## 2-Furoic acid

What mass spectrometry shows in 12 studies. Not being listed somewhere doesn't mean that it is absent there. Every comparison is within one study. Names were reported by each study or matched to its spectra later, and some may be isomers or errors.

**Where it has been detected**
fruit (Eriobotrya japonica): 1 study
blood plasma (Homo sapiens): 1 study
blood serum (Homo sapiens): 1 study
clear cell renal cell carcinoma (Homo sapiens): 1 study
kidney (Homo sapiens): 1 study
embryonic cerebrospinal fluid (Mus musculus): 1 study
blood serum (Mus musculus): 1 study
small cell lung cancer cells (Mus musculus): 1 study
colon (Mus musculus): 1 study
fruit (Phoenix dactylifera): 1 study
fruit (Prunus armeniaca): 1 study
urine (Rattus norvegicus): 1 study

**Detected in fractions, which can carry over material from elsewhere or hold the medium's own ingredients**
reactor water, culture medium (microbial community): 1 study

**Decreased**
LPS vs saline, 8 h after administration — blood plasma of lactating Holstein cows given a triglyceride infusion and fasted for 16 h — 2-fold (n=5)